## Caenorhabditis elegans zbp-1 Zipcode Binding Protein homolog [K8FE02]

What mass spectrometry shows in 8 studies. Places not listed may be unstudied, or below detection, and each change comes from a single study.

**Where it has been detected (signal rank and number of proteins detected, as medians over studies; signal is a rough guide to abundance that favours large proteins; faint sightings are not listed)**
- young adult [rank 690 of 5400 (1 study)]
- whole organism [rank 1100 of 4100 (2 studies, 1000 to 1200)]
- dauer larva [rank 1200 of 3100 (1 study)]
- whole body [rank 1600 of 5100 (3 studies, 1500 to 1800)]
- larva [rank 1300 of 3300 (1 study)]

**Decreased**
- whole adult C. elegans worms; day 15 vs day 1 of adulthood, wild type: 1.6-fold (n=4)

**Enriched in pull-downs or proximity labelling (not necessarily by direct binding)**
- anti-GFP pull-downs from embryos of Caenorhabditis elegans; MEG-1::GFP pull-down vs untagged N2 control: 3-fold (n=2)